Title: Transcription factor 4 (Tcf4), Mus musculus

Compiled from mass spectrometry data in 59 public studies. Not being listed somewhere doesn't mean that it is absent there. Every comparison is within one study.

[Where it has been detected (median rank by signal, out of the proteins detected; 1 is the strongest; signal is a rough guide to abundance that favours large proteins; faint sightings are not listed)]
  spinal cord macrophages — no. 910 of 8400 (1 study)
  embryonic cerebral cortex — no. 1900 of 6200 (2 studies, 1200 to 2500)
  neocortex — no. 1900 of 5100 (1 study)
  neuroblastoma tumor — no. 2700 of 8200 (2 studies, 2500 to 3000)
  dentate gyrus granule cell layer — no. 2000 of 3700 (1 study)
  tail tendon — no. 1600 of 2300 (1 study)
  intestine — no. 3100 of 8000 (1 study)
  cerebellum — no. 2900 of 6600 (3 studies, 1200 to 3400)
  cortical neurons (Mus musculus with West Nile virus) — no. 2500 of 4800 (1 study)
  hippocampal CA pyramidal cell layer — no. 2300 of 3800 (1 study)
  cortical neurons — no. 2900 of 5800 (6 studies, 1200 to 4300)
  primary neurons — no. 3700 of 9200 (1 study)
  microglia — no. 3500 of 7400 (3 studies, 970 to 4700)
  B cells — no. 3600 of 7500 (1 study)
  spinal cord stem cell cultures — no. 3700 of 7700 (1 study)
  embryo head — no. 3800 of 7400 (1 study)
  spinal cord neural stem cells — no. 3400 of 5400 (1 study)
  hippocampus — no. 4000 of 7200 (4 studies, 3300 to 5300)
  hippocampal neurons — no. 4300 of 8000 (1 study)
  posterior presomitic mesoderm — no. 4500 of 7400 (1 study)
  brain — no. 4700 of 8300 (5 studies, 3400 to 5800)
  hematopoietic progenitor cells — no. 4200 of 6600 (1 study)
  heart — no. 4100 of 5900 (1 study)
  liver sinusoidal endothelial cells — no. 4500 of 6500 (1 study)
  somites — no. 4900 of 7800 (1 study)
  retina — no. 4900 of 7700 (1 study)
  anterior presomitic mesoderm — no. 4900 of 7500 (1 study)
  fibroblasts — no. 5300 of 7900 (1 study)
  cerebral cortex — no. 6000 of 8600 (1 study)

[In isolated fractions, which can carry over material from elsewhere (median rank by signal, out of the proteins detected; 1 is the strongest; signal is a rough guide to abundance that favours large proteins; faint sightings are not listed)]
  brain, pericentric heterochromatin — no. 700 of 2800 (1 study)
  lung, nuclear extract — no. 1200 of 7400 (1 study)

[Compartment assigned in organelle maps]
  nucleus, including nuclear pore complex — cortical neurons

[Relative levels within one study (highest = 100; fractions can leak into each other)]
  fractions of neural stem cells: nucleus 100, whole 80, cytosol 35
  cerebellum 100, hippocampus 72, olfactory bulb 47, frontal cortex 34, down to striatum 18

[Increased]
  primary B cells from mouse lymph nodes | activated vs naive | quantified only in Activated control (n=3)
  CD19+ B cells sorted from lymph nodes of adult C57BL/6 mice | LPS and IL-4 (24 h) vs naive | 2.2× (n=3)
  B cells purified from lymph nodes of adult C57BL/6 mice | anti-CD40 (40 h) vs naive | quantified only in CD40 (n=3)
  B cells purified from lymph nodes of adult C57BL/6 mice | anti-CD40 + IL-4 (40 h) vs naive | quantified only in CD40 + IL-4 (n=3)
  B cells purified from lymph nodes of adult C57BL/6 mice | anti-IgM (40 h) vs naive | quantified only in IgM (n=3)
  B cells purified from lymph nodes of adult C57BL/6 mice | anti-IgM + anti-CD40 (40 h) vs naive | quantified only in IgM + CD40 (n=3); this study has 2 more such comparisons
  cerebral cortex of 10-day-old mice | Pex2 knockout vs control | 1.6× (n=5)
  RAW264.7-Dox-Cas9 mouse macrophage cells with Cas9 induced by doxycycline | Psmb7 knockout vs ROSA control knockout, both stimulated with LPS | 1.5× (n=3)

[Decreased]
  splenic CD23+ B cells from mice, purified and stimulated in vitro | TLR9 ligand added vs none, in Rock1 knockout B cells stimulated with anti-IgM and anti-CD40 | 1.3× (n=4)
  brain of C57BL/6J mice | 4 weeks vs 1 week of age | 3.5× (n=9)
  mouse embryonic fibroblasts with wild-type eIF2α (S/S) | 200 nM halofuginone (5 h) vs untreated, in eIF2α S/S cells | 1.4× (n=2)
  mouse embryonic fibroblasts with non-phosphorylatable eIF2α (S51A, A/A) | 200 nM halofuginone (5 h) vs untreated, in eIF2α A/A cells | 1.6× (n=2)
  mouse EPP2 pancreatic cancer cells with doxycycline-induced Cas9 | Elp3 knockout vs control, both with 50 nM rapamycin | 1.5× (n=5)
  mouse Hepa1-6 hepatoma cells | 6-AN/Cys@ZIF-8 (24 h) vs untreated | 2.1× (n=4)
  immortalized adult-derived mouse microglial (IMG) cells | LPS (24 h) vs untreated, in wild type cells | 1.8× (n=3)
  oocytes isolated from mouse ovaries | postnatal day 5 vs day 2 | 6.4× (n=6)

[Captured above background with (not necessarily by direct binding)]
  DNA pull-downs from nuclear extracts of mouse 38B9 pre-B lymphoma cells | wild-type Emu enhancer bait vs Emu enhancer with reversed CORE sequence bait | 4.9× (n=6)
  streptavidin pull-downs of biotinylated proteins from cortex of adult mice with astrocyte-specific AAV expression | astrocyte TurboID pull-down vs tdTomato control pull-down, both PBS-injected | quantified only in TurboID PBS (n=3)
  streptavidin pull-downs of biotinylated proteins from cortex of adult mice with astrocyte-specific AAV expression | astrocyte TurboID pull-down vs tdTomato control pull-down, both LPS-injected | quantified only in TurboID LPS (n=3)

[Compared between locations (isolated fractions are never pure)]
  Mus musculus | cerebellum vs frontal cortex | 2.7× higher (n=8)
  Mus musculus nuclear extract | lung vs liver, ZT7 | 3.2× higher (n=3)
  Mus musculus nuclear extract | lung vs liver, ZT10 | 8.2× higher (n=3)
  mouse neural stem cells | nucleus vs cytosol | 2.7× higher (n=4)
  Mus musculus | pDC vs cDC1 | quantified only in pDC (n=4)
  Mus musculus | pDC vs cDC2 | 26× higher (n=4)

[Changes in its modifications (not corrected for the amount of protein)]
  S197 phosphorylation (Q60722): hippocampus of adult male C57BL/6N mice | pilocarpine-induced status epilepticus vs mock treatment, both 4 h after, diazepam given to both | 1.3× lower (n=4)
  S317 phosphorylation (Q60722): mouse Ba/F3 pro-B cells expressing JAK2 | ruxolitinib and EPO vs EPO alone, wild-type JAK2 | 3.5× lower (n=4)
  S66 phosphorylation (Q60722): cortex of 4-6 week-old mice | TrkC D240A;D242A knock-in vs wild type | 2.1× lower (n=4)
  S92 phosphorylation (Q60722): ULK1/ULK2 double knockout mouse embryonic fibroblasts | HBSS starvation (1 h) vs fed DMEM, in ULK1-re-expressing cells | 1.6× lower (n=5)
  S92 phosphorylation (P15884): Erk1-knockout, Erk2-null mouse embryonic stem cells expressing analogue-sensitive Erk2 Q103A and inducible cRAF-ErT2 | 4OHT induction of cRAF-ErT2 (2 h) vs non-induced, both with DMSO | 1.6× higher (n=3)
  S92 phosphorylation (P15884): Erk1-knockout, Erk2-null mouse embryonic stem cells expressing analogue-sensitive Erk2 Q103A and inducible cRAF-ErT2 | 1-NM-PP1 vs DMSO pretreatment, both with 4OHT induction | 1.4× lower (n=3)